# TG 50:7

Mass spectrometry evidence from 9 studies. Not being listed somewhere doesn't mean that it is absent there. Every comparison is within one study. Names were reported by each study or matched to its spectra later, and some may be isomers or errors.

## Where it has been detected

  liver (Mus musculus)  2 studies
  BT-549 cells (Homo sapiens)  1 study
  hepatocytes (Homo sapiens)  1 study
  aortic valve (Homo sapiens)  1 study
  Hep3B cells (Homo sapiens)  1 study
  epididymal adipose tissue (Mus musculus)  1 study
  blood serum (Mus musculus)  1 study
  blood plasma (Mus musculus)  1 study

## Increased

  blood plasma of Ldlr-/- mice fed a high-fat diet enriched in trans unsaturated fatty acids vs blood plasma of Ldlr-/- mice fed a high-fat diet enriched in cis unsaturated fatty acids; trans vs cis unsaturated high-fat diet: 3.1x (n=10)
  human BT-549 breast cancer cells; eleostearic acid (25 µM, 8 h) vs vehicle, both with non-targeting siRNA: 3.7x (n=3)
  human BT-549 breast cancer cells; eleostearic acid (25 µM, 8 h) vs vehicle, both with ACSL1 siRNA: 100x (n=3)
  human Hep3B cells expressing wild-type PNPLA3; oleic acid (24 h) vs basal medium, in wild-type PNPLA3 cells: 2.9x (n=12)
  human Hep3B cells expressing PNPLA3(I148M); oleic acid (24 h) vs basal medium, in PNPLA3(I148M) cells: 2.3x (n=12)

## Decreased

  blood plasma of Ldlr-/- mice fed a high-fat diet enriched in trans unsaturated fatty acids; myriocin vs no myriocin, both on trans-unsaturated high-fat diet: 1.9x (n=10)
  liver of male C57BL/6J mice; aged (112 weeks) vs young (8 weeks): 4x (n=5)
  liver of adult male C57BL/6 mice; macrophage Hif1a knockout vs wild type, maternal high-fat diet and control diet for offspring: quantified only in WT HFD/CD (n=5)